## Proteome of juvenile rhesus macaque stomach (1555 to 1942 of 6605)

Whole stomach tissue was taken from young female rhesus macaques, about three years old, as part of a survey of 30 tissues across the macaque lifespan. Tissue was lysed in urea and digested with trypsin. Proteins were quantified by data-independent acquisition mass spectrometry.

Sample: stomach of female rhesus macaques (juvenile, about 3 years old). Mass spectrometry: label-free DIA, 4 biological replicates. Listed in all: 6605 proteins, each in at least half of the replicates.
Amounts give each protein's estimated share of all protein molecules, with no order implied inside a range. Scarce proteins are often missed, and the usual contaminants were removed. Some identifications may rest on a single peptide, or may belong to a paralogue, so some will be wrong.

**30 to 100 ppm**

| gene or accession | accession | protein name |
| --- | --- | --- |
| A0A1D5Q145 | A0A1D5Q145 |  |
| A0A1D5Q3N7 | A0A1D5Q3N7 |  |
| A0A1D5Q473 | A0A1D5Q473 |  |
| A0A1D5Q507 | A0A1D5Q507 |  |
| A0A1D5Q5K3 | A0A1D5Q5K3 |  |
| A0A1D5Q5S3 | A0A1D5Q5S3 |  |
| A0A1D5Q622 | A0A1D5Q622 |  |
| A0A1D5Q699 | A0A1D5Q699 |  |
| A0A1D5Q6M9 | A0A1D5Q6M9 |  |
| A0A1D5QA53 | A0A1D5QA53 |  |
| A0A1D5QAN0 | A0A1D5QAN0 |  |
| A0A1D5QC71 | A0A1D5QC71 |  |
| A0A1D5QDE4 | A0A1D5QDE4 |  |
| A0A1D5QDL5 | A0A1D5QDL5 |  |
| A0A1D5QEX3 | A0A1D5QEX3 |  |
| A0A1D5QG35 | A0A1D5QG35 |  |
| A0A1D5QJQ3 | A0A1D5QJQ3 |  |
| A0A1D5QKD3 | A0A1D5QKD3 |  |
| A0A1D5QKT2 | A0A1D5QKT2 |  |
| A0A1D5QMF5 | A0A1D5QMF5 |  |
| A0A1D5QMW6 | A0A1D5QMW6 |  |
| A0A1D5QZG2 | A0A1D5QZG2 |  |
| A0A1D5R0P8 | A0A1D5R0P8 |  |
| A0A1D5R0R4 | A0A1D5R0R4 |  |
| A0A1D5R1C2 | A0A1D5R1C2 |  |
| A0A1D5R216 | A0A1D5R216 |  |
| A0A1D5R2C0 | A0A1D5R2C0 |  |
| A0A1D5R4E3 | A0A1D5R4E3 |  |
| A0A1D5R5X7 | A0A1D5R5X7 |  |
| A0A1D5R6H8 | A0A1D5R6H8 |  |
| A0A1D5R6T2 | A0A1D5R6T2 |  |
| A0A1D5RAS0 | A0A1D5RAS0 |  |
| A0A1D5RB34 | A0A1D5RB34 |  |
| A0A1D5RDD4 | A0A1D5RDD4 |  |
| A0A1D5RJ46 | A0A1D5RJ46 |  |
| ACSF2 | A0A1D5QL64 | Medium-chain acyl-CoA ligase ACSF2, mitochondrial |
| ACTR1B | A0A1D5Q1K4 | Actin related protein 1B |
| ACY1 | H9EWL7 | Aminoacylase-1 |
| AHNAK2 | H9FCV7 | Protein AHNAK2 |
| AIP | F7H7B6 | peptidylprolyl isomerase |
| AKAP12 | F7FKH5 | A-kinase anchoring protein 12 |
| AP3B1 | H9G140 | AP-3 complex subunit beta |
| APOOL | H9FQ49 | MICOS complex subunit |
| ARF6 | F6RLV0 | ADP-ribosylation factor 6 |
| ARFIP1 | F6X0M2 | ADP ribosylation factor interacting protein 1 |
| ARGLU1 | F7HNY2 | Arginine and glutamate rich 1 |
| ASS1 | H9ESN2 | Argininosuccinate synthase |
| ATL3 | H9FSM0 | Atlastin GTPase 3 |
| ATP2B4 | F7HU61 | Calcium-transporting ATPase |
| BZW1 | F6ZFX8 | Basic leucine zipper and W2 domains 1 |
| C1QC | F7HEL0 | Complement C1q C chain |
| C2 | F6YK65 | Complement C2 |
| CAB39 | F6Y0R1 | Calcium-binding protein 39 |
| CD151 | F7BM98 | Tetraspanin |
| CD36 | Q6J512 | Platelet glycoprotein 4 |
| CFH | H9H3P6 | Complement factor H |
| CHGA | H9FPA7 | Chromogranin-A |
| CHMP2A | F7HNZ9 | Charged multivesicular body protein 2A |
| CHMP4B | H9FPW6 | Charged multivesicular body protein 4B |
| CLNS1A | A0A1D5QSS3 | Methylosome subunit pICln |
| CPE | F7FE30 | Carboxypeptidase E |
| CRYL1 | F6S471 | L-gulonate 3-dehydrogenase |
| DBT | A0A1D5R7T4 | Dihydrolipoamide acetyltransferase component of pyruvate dehydrogenase complex |
| DCTD | A0A1D5R474 | Deoxycytidylate deaminase |
| DERA | F6XLA4 | Deoxyribose-phosphate aldolase |
| DGKA | A0A1D5Q1X3 | Diacylglycerol kinase |
| DHRS4 | H9F5A8 | Dehydrogenase/reductase SDR family member 4 |
| DOP1B | F6RG65 | DOP1 leucine zipper like protein B |
| EGK_00637 | G7MGC6 | Phosphopantothenate--cysteine ligase |
| EGK_01803 | G7MEY5 | ADP-ribosylation factor-like protein 8A |
| EGK_03108 | G7N433 | NADH dehydrogenase [ubiquinone] 1 alpha subcomplex subunit 6 |
| EGK_04781 | G7N8W0 | Tensin-1 |
| EGK_06107 | G7NCT5 | Integrator complex subunit 5 |
| EGK_07364 | G7NG13 | Stomatin |
| EGK_07387 | G7NG34 | Tenascin |
| EGK_10180 | G7NLB9 | Deoxyribonuclease-2-alpha |
| EGK_10413 | G7NLF2 | Peptidyl-prolyl cis-trans isomerase |
| EGK_10541 | G7NMV9 | Large ribosomal subunit protein P1 |
| EGK_10645 | G7NLI6 | Cytochrome P450 |
| EGK_14775 | G7MRP4 | (3R)-3-hydroxyacyl-CoA dehydrogenase |
| EGK_15679 | G7MST8 | Proton-coupled zinc antiporter SLC30A9, mitochondrial |
| EGK_16310 | G7MSG6 | Tubulin beta chain |
| EGK_18954 | G7MZC8 | Transcription elongation factor |
| EGK_19417 | G7N1H9 | Aldo-keto reductase family 1 member C3 |
| EGK_21327 | G8F1K5 | Ig-like domain-containing protein |
| EPB41L1 | F6PK61 | Erythrocyte membrane protein band 4.1 like 1 |
| EPHX2 | H9FR42 | Bifunctional epoxide hydrolase 2 |
| F6PV37 | F6PV37 |  |
| F6R3N5 | F6R3N5 |  |
| F6RIU8 | F6RIU8 |  |
| F6W8T6 | F6W8T6 |  |
| F6WZG6 | F6WZG6 |  |
| F7BA16 | F7BA16 |  |
| F7CDQ0 | F7CDQ0 |  |
| F7E6U0 | F7E6U0 |  |
| F7F3H5 | F7F3H5 |  |
| F7FG46 | F7FG46 | Thioredoxin domain-containing protein 12 |
| F7HEJ5 | F7HEJ5 |  |
| F7HNJ3 | F7HNJ3 |  |
| FABP3 | G7MI71 | Fatty acid binding protein 3 |
| FAH | F7HLF5 | Fumarylacetoacetase |
| FAHD1 | H9ESY3 | Oxaloacetate tautomerase FAHD1, mitochondrial |
| FARSA | A0A1D5Q1V6 | Phenylalanine--tRNA ligase alpha subunit |
| FDPS | F7FI27 | Farnesyl pyrophosphate synthase |
| FHL2 | F6U4Q6 | Four and a half LIM domains 2 |
| G7N6T5 | G7N6T5 |  |
| GALK2 | F7A7E8 | N-acetylgalactosamine kinase |
| GMPPA | A0A1D5QED6 | Mannose-1-phosphate guanylyltransferase regulatory subunit alpha |
| GNG12 | I0FMD9 | Guanine nucleotide-binding protein subunit gamma |
| GOLPH3 | H9EPH9 | Golgi phosphoprotein 3 |
| GSPT1 | A0A1D5QHP9 | G1 to S phase transition 1 |
| GSTT1 | A0A023JCR6 | glutathione transferase |
| GYG1 | A0A1D5RA91 | glycogenin glucosyltransferase |
| HCLS1 | A0A1D5Q7U6 | Hematopoietic lineage cell-specific protein |
| HIBADH | F6W2R9 | 3-hydroxyisobutyrate dehydrogenase |
| HIBCH | A0A1D5Q9L3 | 3-hydroxyisobutyryl-CoA hydrolase |
| HID1 | A0A1D5R2E3 | HID1 domain containing |
| HINT1 | F6R248 | Histidine triad nucleotide-binding protein 1 |
| HRSP12 | H9FNK5 | 2-iminobutanoate/2-iminopropanoate deaminase |
| IPO7 | F7H1R6 | Importin 7 |
| ITSN2 | A0A1D5Q404 | Intersectin 2 |
| LAMTOR3 | G7MTI2 | Ragulator complex protein LAMTOR3 |
| LARS | H9ERZ9 | Leucine--tRNA ligase, cytoplasmic |
| LOC717946 | F6RQ47 | U8 snoRNA-decapping enzyme |
| LRBA | H9ZG01 | Lipopolysaccharide-responsive and beige-like anchor protein |
| LRRC47 | H9F6E2 | Leucine-rich repeat-containing protein 47 |
| LUC7L2 | H9EMA9 | RNA-binding protein Luc7-like |
| MAGOH | H9FUG1 | Mago homolog, exon junction complex subunit |
| Mamu-DRA1 | B3KYU0 | MHC class II antigen |
| MAN2A1 | F7EHM7 | Alpha-mannosidase |
| MARC2 | F6SCU0 | Mitochondrial amidoxime reducing component 2 |
| MB21D2 | A0A1D5QNN7 | Nucleotidyltransferase MB21D2 |
| MCU | A0A1D5QDI3 | Calcium uniporter protein |
| MRPL17 | G7NE03 | Large ribosomal subunit protein bL17m |
| MUT | H9FUQ7 | Methylmalonyl-CoA mutase, mitochondrial |
| NCKAP1 | F7BW72 | Nck-associated protein 1 |
| NDUFB6 | A0A1D5QZD6 | NADH dehydrogenase [ubiquinone] 1 beta subcomplex subunit 6 |
| NDUFB7 | F7E420 | NADH dehydrogenase [ubiquinone] 1 beta subcomplex subunit 7 |
| NGLY1 | F6WC45 | Peptide-N(4)-(N-acetyl-beta-glucosaminyl)asparagine amidase |
| NMT1 | A0A1D5QTZ0 | Glycylpeptide N-tetradecanoyltransferase |
| NOP56 | F6R553 | Nucleolar protein 56 |
| NT5C2 | F7GXG1 | Cytosolic purine 5'-nucleotidase |
| NUCB2 | H9EMB8 | Nucleobindin-2 |
| NUDC | H9FNY2 | Nuclear migration protein nudC |
| OSTF1 | F7D3T7 | Osteoclast-stimulating factor 1 |
| PACSIN2 | G7N443 | ADP ribosylation factor GTPase activating protein 3 |
| PAICS | F7GPV6 | Bifunctional phosphoribosylaminoimidazole carboxylase/phosphoribosylaminoimidazole succinocarboxamide synthetase |
| PAIP1 | H9Z4G0 | Polyadenylate-binding protein-interacting protein 1 |
| PAK2 | F7GWI2 | non-specific serine/threonine protein kinase |
| PC | F6SC45 | Pyruvate carboxylase |
| PCCA | G7NJJ6 | Propionyl-CoA carboxylase alpha chain, mitochondrial |
| PDAP1 | F7BKG0 | PDGFA associated protein 1 |
| PDCD10 | F6V3C0 | Programmed cell death 10 |
| PECR | F7DTT0 | Peroxisomal trans-2-enoyl-CoA reductase |
| PER1 | A0A1I7Q485 | Period circadian regulator 1 |
| PFDN2 | F6V169 | Prefoldin subunit 2 |
| PHGDH | F7DRL6 | D-3-phosphoglycerate dehydrogenase |
| PITPNA | H9FVV5 | Phosphatidylinositol transfer protein alpha isoform |
| PITPNB | F7G7C4 | Phosphatidylinositol transfer protein beta isoform |
| PLA2G2A | F7EHU8 | Phospholipase A2 |
| POF1B | F7GSR5 | POF1B actin binding protein |
| PPCS | F6ZGL8 | Phosphopantothenate--cysteine ligase |
| PRKAR2B | F6Q503 | Protein kinase cAMP-dependent type II regulatory subunit beta |
| PSMD1 | H9FXF7 | 26S proteasome non-ATPase regulatory subunit 1 |
| PSMD3 | F6UFI7 | 26S proteasome non-ATPase regulatory subunit 3 |
| PSTPIP2 | A0A1D5QEP0 | Proline-serine-threonine phosphatase interacting protein 2 |
| PTCD3 | F7AG04 | Small ribosomal subunit protein mS39 |
| PTPN6 | I0FMS6 | Tyrosine-protein phosphatase non-receptor type |
| RBM39 | F6PLL2 | RNA binding motif protein 39 |
| REEP5 | F6VJ89 | Receptor expression-enhancing protein |
| RHOC | H9FMN7 | Rho-related GTP-binding protein RhoC |
| RHOG | F6ZFI9 | Rho-related GTP-binding protein RhoG |
| RNF103 | F6ZFT3 | Ring finger protein 103 |
| S100A16 | H9Z3V3 | Protein S100 |
| SAA4 | F6V9Q5 | Serum amyloid A protein |
| SCIN | F6T8Z7 | Scinderin |
| SCO1 | F6SYX2 | Protein SCO1 homolog, mitochondrial |
| SEC24A | F7C397 | SEC24 homolog A, COPII coat complex component |
| SERPINC1 | A0N066 | Antithrombin-III |
| SFXN1 | F7DBC0 | Sidoreflexin |
| SGCD | F6RNT8 | Sarcoglycan delta |
| SLC43A3 | F7CG87 | Solute carrier family 43 member 3 |
| SLC44A2 | F6RT54 | Choline transporter-like protein |
| SLTM | A0A1D5QIK3 | SAFB-like transcription modulator |
| SNX2 | F7CPF6 | Sorting nexin-2 |
| SNX9 | A0A1D5QX94 | Sorting nexin |
| SRP14 | A0A1D5RHB4 | Signal recognition particle 14 kDa protein |
| SRSF9 | H9G185 | Serine/arginine-rich splicing factor 9 |
| SSH3 | F7AK49 | protein-serine/threonine phosphatase |
| STXBP3 | F6QP55 | Syntaxin binding protein 3 |
| SUGT1 | H9ERY9 | Protein SGT1 homolog |
| TBC1D2 | F7H0Q1 | TBC1 domain family member 2A |
| TFAM | F7FXP0 | Transcription factor A, mitochondrial |
| THEM4 | F7CSA1 | Acyl-coenzyme A thioesterase THEM4 |
| TIAL1 | H9EMX2 | Nucleolysin TIAR |
| TIMM9 | F6VUA9 | Mitochondrial import inner membrane translocase subunit |
| TMCO1 | H9YVU9 | Calcium load-activated calcium channel |
| TMEM205 | H9YY46 | Transmembrane protein 205 |
| TMEM97 | G7NGI6 | Transmembrane protein 97 |
| TMOD1 | A0A1D5RHC4 | Tropomodulin-1 |
| TOMM70 | F7GGN2 | Mitochondrial import receptor subunit TOM70 |
| TRAM1 | F7GCV4 | Translocating chain-associated membrane protein |
| TTLL12 | H9F929 | Tubulin--tyrosine ligase-like protein 12 |
| UBA2 | F6TLE0 | SUMO-activating enzyme subunit 2 |
| UFL1 | A0A1D5RHV4 | E3 UFM1-protein ligase 1 |
| VCAN | F7C5T5 | Versican core protein |
| VPS4B | A0A1D5RI68 | vesicle-fusing ATPase |
| VSIG2 | F6THF4 | V-set and immunoglobulin domain-containing protein 2 |
| WDR83OS | A0A1D5Q6A5 | Alpha-mannosidase |
| XPC | A0A1D5Q7B2 | p125 |

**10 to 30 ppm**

| id | accession | name |
| --- | --- | --- |
| A0A0B4J1D0 | A0A0B4J1D0 |  |
| A0A1D5Q043 | A0A1D5Q043 |  |
| A0A1D5Q0P9 | A0A1D5Q0P9 |  |
| A0A1D5Q3I6 | A0A1D5Q3I6 |  |
| A0A1D5Q3M7 | A0A1D5Q3M7 |  |
| A0A1D5Q3M8 | A0A1D5Q3M8 |  |
| A0A1D5Q3T2 | A0A1D5Q3T2 |  |
| A0A1D5Q4F5 | A0A1D5Q4F5 |  |
| A0A1D5Q7W3 | A0A1D5Q7W3 |  |
| A0A1D5QBR3 | A0A1D5QBR3 |  |
| A0A1D5QEH5 | A0A1D5QEH5 |  |
| A0A1D5QJB5 | A0A1D5QJB5 |  |
| A0A1D5QJG0 | A0A1D5QJG0 |  |
| A0A1D5QMZ9 | A0A1D5QMZ9 |  |
| A0A1D5QTK4 | A0A1D5QTK4 |  |
| A0A1D5QXF3 | A0A1D5QXF3 |  |
| A0A1D5R162 | A0A1D5R162 |  |
| A0A1D5R2G8 | A0A1D5R2G8 |  |
| A0A1D5R3E6 | A0A1D5R3E6 |  |
| A0A1D5R6C2 | A0A1D5R6C2 |  |
| A0A1D5R8D1 | A0A1D5R8D1 |  |
| A0A1D5R901 | A0A1D5R901 |  |
| A0A1D5R913 | A0A1D5R913 |  |
| A0A1D5R951 | A0A1D5R951 |  |
| A0A1D5RCC2 | A0A1D5RCC2 |  |
| A0A1D5RD80 | A0A1D5RD80 |  |
| A0A1D5REJ0 | A0A1D5REJ0 |  |
| ABI1 | F7C4B0 | Abl interactor 1 |
| ACBD3 | F6QTK2 | Golgi resident protein GCP60 |
| ACIN1 | A0A1D5QZ94 | Apoptotic chromatin condensation inducer in the nucleus |
| ADSL | H9F8L9 | Adenylosuccinate lyase |
| AFM | F7HAH7 | Afamin |
| ANK2 | F7H4E0 | Ankyrin 2 |
| AP2A2 | H9Z5S3 | AP-2 complex subunit alpha |
| AP2M1 | A0A1D5QBS6 | AP-2 complex subunit mu |
| AP3M1 | A0A1D5QZK2 | AP-3 complex subunit mu-1 |
| APH1A | F7FDK4 | Gamma-secretase subunit APH-1 |
| APOE | I2CYL7 | Apolipoprotein E |
| ARF5 | H9ENQ3 | ADP-ribosylation factor |
| ARHGAP18 | F6W8H8 | Rho GTPase-activating protein 18 |
| ARHGEF1 | A0A1D5Q866 | Rho guanine nucleotide exchange factor 1 |
| ATP2A3 | F7DWX6 | Calcium-transporting ATPase |
| ATP5MJ | F7CEF1 | ATP synthase membrane subunit j |
| ATP6V0D1 | A0A1D5RDE4 | V-type proton ATPase subunit |
| BAG3 | F6R2V4 | BAG family molecular chaperone regulator 3 |
| CAB39L | F6ZM32 | Calcium binding protein 39 like |
| CASK | F6ZEF8 | Peripheral plasma membrane protein CASK |
| CAST | A0A1D5QBH0 | Calpastatin |
| CBX1 | F7GRX5 | Chromobox 1 |
| CCAR2 | F6RJW4 | Cell cycle and apoptosis regulator 2 |
| CD47 | F7A802 | Leukocyte surface antigen CD47 |
| CLPP | F6YQ20 | ATP-dependent Clp protease proteolytic subunit |
| CNP | A0A1D5R6V1 | 2',3'-cyclic-nucleotide 3'-phosphodiesterase |
| COA6 | F6RUZ2 | Cytochrome c oxidase assembly factor 6 homolog |
| COPS6 | F6YPF9 | COP9 signalosome complex subunit 6 |
| COX8A | F6T9S8 | Cytochrome c oxidase subunit 8 |
| CPT1A | F7GJ40 | Carnitine O-palmitoyltransferase 1, liver isoform |
| CTSA | A0A1D5QXD6 | Carboxypeptidase |
| CTSC | F7H3F1 | Dipeptidyl peptidase 1 |
| CTSZ | G7N4B3 | Cathepsin Z |
| CYRIB | F6YP94 | CYFIP related Rac1 interactor B |
| DCTN3 | F7HC42 | Dynactin subunit 3 |
| DDX39A | A0A1D5RCV1 | RNA helicase |
| DERL3 | G8F1D4 | Derlin |
| DNA2 | A0A1D5QWC5 | DNA replication ATP-dependent helicase/nuclease DNA2 |
| EGK_00378 | G7MHN1 | Serine/arginine-rich splicing factor 10 |
| EGK_01256 | G7MDK1 | 26S proteasome non-ATPase regulatory subunit 4 |
| EGK_02217 | G7N495 | Laminin subunit alpha-5 |
| EGK_04130 | G7N5B1 | Thioredoxin reductase 1, cytoplasmic |
| EGK_05830 | G7NBE0 | Mitochondrial glutamate carrier 1 |
| EGK_05989 | G7NC77 | Dr1-associated corepressor |
| EGK_06231 | G7NDB3 | 182 kDa tankyrase-1-binding protein |
| EGK_06964 | G7NCD2 | Probable ATP-dependent RNA helicase DDX6 |
| EGK_07568 | G7NFD4 | Carbonic anhydrase |
| EGK_09487 | G7NJP1 | Sodium/potassium-transporting ATPase subunit beta |
| EGK_11226 | G7MK07 | Oxygen-dependent coproporphyrinogen-III oxidase, mitochondrial |
| EGK_11564 | G7ML30 | Inter-alpha-trypsin inhibitor heavy chain 4 |
| EGK_12449 | G7NPI8 | DnaJ homolog subfamily A member 3, mitochondrial |
| EGK_13649 | G7MP38 | Argininosuccinate lyase |
| EGK_14672 | G7MRF3 | ATP-binding cassette sub-family F member 1 |
| EGK_14765 | G7MRN7 | Antigen peptide transporter 1 |
| EGK_14986 | G7MPJ0 | Methylmalonyl-CoA mutase, mitochondrial |
| EGK_18079 | G7MXD7 | Peptidase S1 domain-containing protein |
| EGK_18368 | G7MYS4 | nucleoside diphosphate phosphatase |
| EGK_18912 | G7MZ94 | DNA-dependent protein kinase catalytic subunit |
| EGK_20177 | F7ESI6 | Peptidyl-prolyl cis-trans isomerase |
| EGK_21395 | G8F1Q1 | Ig-like domain-containing protein |
| EML6 | F6UZU8 | EMAP like 6 |
| ERAP1 | A0A1D5Q8U0 | Aminopeptidase |
| ETFDH | F6TD22 | Electron transfer flavoprotein-ubiquinone oxidoreductase |
| EXOC4 | G7MME5 | Exocyst complex component Sec8 |
| F6QAX2 | F6QAX2 | Tubulin beta chain |
| F6R8C7 | F6R8C7 |  |
| F6S2N2 | F6S2N2 |  |
| F6SCE9 | F6SCE9 |  |
| F6T0Z6 | F6T0Z6 |  |
| F6U3G9 | F6U3G9 |  |
| F6W8L6 | F6W8L6 |  |
| F6WCP0 | F6WCP0 |  |
| F6XVA9 | F6XVA9 |  |
| F7ERJ8 | F7ERJ8 |  |
| F7GG28 | F7GG28 |  |
| F7HHF9 | F7HHF9 | 26S proteasome regulatory subunit 4 |
| F7HLH9 | F7HLH9 |  |
| FLII | H9FRR8 | Protein flightless-1 homolog |
| FLOT1 | G7MRG3 | Flotillin |
| FUCA2 | F7GUP1 | Alpha-L-fucosidase |
| GALNT12 | F7BMV2 | Polypeptide N-acetylgalactosaminyltransferase |
| GAR1 | F7HTU1 | H/ACA ribonucleoprotein complex subunit |
| GMPR2 | F7FJQ6 | GMP reductase |
| GNPDA1 | G7MVC5 | Glucosamine-6-phosphate isomerase |
| GTF2I | A0A1D5Q4U1 | General transcription factor II-I |
| GTF3C4 | F6YCQ3 | Ral transcription factor IIIC subunit 4 |
| H1-1 | G7MR13 | H1.1 linker histone, cluster member |
| H9H433 | H9H433 | Ig-like domain-containing protein |
| HPRT1 | H9EQK3 | Hypoxanthine phosphoribosyltransferase |
| HSDL2 | F6PT11 | Hydroxysteroid dehydrogenase-like protein 2 |
| HSPB7 | F7FWW2 | Heat shock protein beta-7 |
| HSPH1 | F6Y7D1 | Heat shock protein 105 kDa |
| ICAM1 | G7NKZ5 | Intercellular adhesion molecule 1 |
| ISOC1 | H9ESJ6 | Isochorismatase domain-containing protein 1 |
| KRTCAP2 | F7HTS8 | Dolichyl-diphosphooligosaccharide--protein glycosyltransferase subunit KCP2 |
| LIMS2 | F6X2X1 | LIM and senescent cell antigen-like-containing domain protein |
| LOC715687 | A0A1D5Q3B0 | Phosphoserine phosphatase |
| LYPLA2 | F7CKM3 | palmitoyl-protein hydrolase |
| MACROD1 | H9F507 | MACRO domain-containing protein 1 |
| MAMDC2 | F7HRZ5 | MAM domain-containing protein 2 |
| MAPRE3 | F7B5Z1 | Microtubule-associated protein RP/EB family member 3 |
| MCEE | A0A1D5Q5W4 | Methylmalonyl-CoA epimerase, mitochondrial |
| ME3 | H9FP20 | Malic enzyme |
| MIEN1 | F7D6V1 | Migration and invasion enhancer 1 |
| MRPS27 | A0A1D5R0Z4 | Small ribosomal subunit protein mS27 |
| NAAA | F6V4H4 | N-acylethanolamine-hydrolyzing acid amidase |
| NBAS | F7F4R5 | NBAS subunit of NRZ tethering complex |
| NEK7 | A0A1D5QLT8 | NEK6-subfamily protein kinase |
| NFATC2 | A0A1D5QLW3 | Nuclear factor of activated T cells 2 |
| OSBP | H9Z9F5 | Oxysterol-binding protein |
| PABPC5 | H9FA41 | Polyadenylate-binding protein 5 |
| PCYT2 | A0A1D5QCI6 | ethanolamine-phosphate cytidylyltransferase |
| PDXK | H9EWM2 | Pyridoxal kinase |
| PNPO | A0A1D5Q928 | Pyridoxine-5'-phosphate oxidase |
| PPIE | F6X005 | Peptidyl-prolyl cis-trans isomerase E |
| PRKAA1 | F7HR71 | 5'-AMP-activated protein kinase catalytic subunit alpha-1 |
| PRPSAP2 | G8F168 | Phosphoribosyl pyrophosphate synthase-associated protein 2 |
| PSMB8 | F7GFK7 | Proteasome subunit beta |
| PSMD13 | A0A1D5QXJ6 | 26S proteasome non-ATPase regulatory subunit 13 |
| PSME3 | A0A1D5QZ01 | Proteasome activator complex subunit 3 |
| RAB13 | A0A1D5Q5G6 | small monomeric GTPase |
| RAB27A | F6PJI4 | small monomeric GTPase |
| RAB9A | F6Z6I1 | small monomeric GTPase |
| RALB | A0A1D5R129 | small monomeric GTPase |
| REXO2 | F6UYS2 | Oligoribonuclease, mitochondrial |
| RPS6KA2 | A0A1D5QGV7 | Ribosomal protein S6 kinase |
| RSL1D1 | A0A1D5QK61 | Ribosomal L1 domain-containing protein 1 |
| RTCA | F7HIB0 | RNA 3'-terminal phosphate cyclase |
| SEC23IP | F7ELL6 | SEC23-interacting protein |
| SEC24D | F7FBH2 | SEC24 homolog D, COPII coat complex component |
| SEPTIN10 | A0A1D5QPP0 | Septin 10 |
| SLC17A5 | G7MPQ9 | Sialin |
| SNRNP200 | I0FQ43 | U5 small nuclear ribonucleoprotein 200 kDa helicase |
| SNRPA1 | F7H780 | Small nuclear ribonucleoprotein polypeptide A' |
| SNX5 | F7AE06 | Sorting nexin |
| SNX6 | F7FEN7 | Sorting nexin |
| SNX8 | A0A1D5QR07 | Sorting nexin-8 |
| SUPT16H | G7MWS8 | FACT complex subunit |
| THRAP3 | F7GNF6 | Thyroid hormone receptor associated protein 3 |
| TMLHE | G7NSZ0 | Trimethyllysine dioxygenase, mitochondrial |
| TNXB | A0A1D5R8K4 | Tenascin XB |
| TOP2B | A0A1D5R7M0 | DNA topoisomerase 2 |
| TPP2 | F7FH37 | Tripeptidyl-peptidase 2 |
| TSFM | F7HSY3 | Elongation factor Ts, mitochondrial |
| TSPAN8 | I0FUP0 | Tetraspanin |
| UAP1 | H9ESL1 | UDP-N-acetylhexosamine pyrophosphorylase |
| UBE2D1 | A0A1D5R5P7 | CDGSH iron-sulfur domain-containing protein 1 |
| VILL | F6SRR3 | Villin like |
| VPS13A | F7AQS2 | Vacuolar protein sorting 13 homolog A |
| VPS13C | F7D6L4 | Vacuolar protein sorting 13 homolog C |
| XPNPEP1 | H9ZD83 | Xaa-Pro aminopeptidase 1 |